SBDS knockdown for 2 days in human foreskin fibroblasts

Human foreskin fibroblasts were transfected with siRNA against SBDS or with a non-targeting control siRNA and harvested two days later. SBDS is a ribosome maturation factor that helps release the anti-association factor eIF6 from the 60S subunit so mature 80S ribosomes can form. Its deficiency causes Shwachman-Diamond syndrome, a disorder of ribosome assembly with bone marrow failure.

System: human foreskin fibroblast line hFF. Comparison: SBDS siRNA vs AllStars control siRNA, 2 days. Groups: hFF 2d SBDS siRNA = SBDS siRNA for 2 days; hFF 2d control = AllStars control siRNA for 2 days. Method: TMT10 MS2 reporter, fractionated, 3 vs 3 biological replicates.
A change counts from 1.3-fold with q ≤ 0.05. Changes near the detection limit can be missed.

Of 5057 proteins tested, 24 were higher and 18 lower in “hFF 2d SBDS siRNA” than in “hFF 2d control”.

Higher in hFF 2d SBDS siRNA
Gene name,Description,Fold change,Same direction in
SEPTIN5,Septin-5,1.8×,3/3
NLRP2,"NACHT, LRR and PYD domains-containing protein 2",1.7×,3/3
ZFYVE26,Zinc finger FYVE domain-containing protein 26,1.7×,3/3
ALS2,Alsin,1.7×,3/3
BACH1,Transcription regulator protein BACH1,1.6×,3/3
RALGAPA1,Ral GTPase-activating protein subunit alpha-1,1.5×,3/3
APAF1,Apoptotic protease-activating factor 1,1.5×,3/3
VNN1,Pantetheinase,1.5×,3/3
CEP44,Centrosomal protein of 44 kDa,1.5×,3/3
VPS4B,Vacuolar protein sorting-associated protein 4B,1.5×,3/3
FAM111A,Serine protease FAM111A,1.4×,3/3
RND3,Rho-related GTP-binding protein RhoE,1.4×,3/3
F13A1,Coagulation factor XIII A chain,1.4×,3/3
THBS4,Thrombospondin-4,1.4×,3/3
INTS2,Integrator complex subunit 2,1.4×,3/3
PPP4R1,Serine/threonine-protein phosphatase 4 regulatory subunit 1,1.4×,3/3
DDX3Y,ATP-dependent RNA helicase DDX3Y,1.4×,3/3
CBX8,Chromobox protein homolog 8,1.4×,3/3
ATP7B,Copper-transporting ATPase 2,1.3×,3/3
ZNF281,Zinc finger protein 281,1.3×,3/3
CHD8,Chromodomain-helicase-DNA-binding protein 8,1.3×,3/3
CFDP1,Craniofacial development protein 1,1.3×,3/3
GNE,Bifunctional UDP-N-acetylglucosamine 2-epimerase/N-acetylmannosamine kinase,1.3×,3/3
TERF2IP,Telomeric repeat-binding factor 2-interacting protein 1,1.3×,3/3

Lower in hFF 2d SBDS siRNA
Symbol,Protein name,Fold change,Same direction in
SBDS,Ribosome maturation protein SBDS,2×,3/3
PLAU,Urokinase-type plasminogen activator,1.7×,3/3
TMF1,TATA element modulatory factor,1.5×,3/3
TFPI2,Tissue factor pathway inhibitor 2,1.5×,3/3
STAU1,Double-stranded RNA-binding protein Staufen homolog 1,1.5×,3/3
POGK,Pogo transposable element with KRAB domain,1.5×,3/3
SCD,Stearoyl-CoA desaturase,1.5×,3/3
YBX3,Y-box-binding protein 3,1.5×,3/3
IL6ST,Interleukin-6 receptor subunit beta,1.4×,3/3
GNB4,Guanine nucleotide-binding protein subunit beta-4,1.4×,3/3
CDK6,Cyclin-dependent kinase 6,1.4×,3/3
JAM3,Junctional adhesion molecule C,1.4×,3/3
NECAP2,Adaptin ear-binding coat-associated protein 2,1.4×,3/3
LBR,Delta(14)-sterol reductase LBR,1.3×,3/3
BSDC1,BSD domain-containing protein 1,1.3×,3/3
UBE2D1/UBE2D4,Ubiquitin-conjugating enzyme E2 D1,1.3×,3/3
DDI2,Protein DDI1 homolog 2,1.3×,3/3
CD59,CD59 glycoprotein,1.3×,3/3

SBDS falls about two-fold, and the other significant changes are small, none exceeding 1.8-fold. Urokinase (PLAU), TFPI2, stearoyl-CoA desaturase (SCD), YBX3 and Staufen-1 are among the decreases. As with any siRNA experiment, some changes may be off-target effects.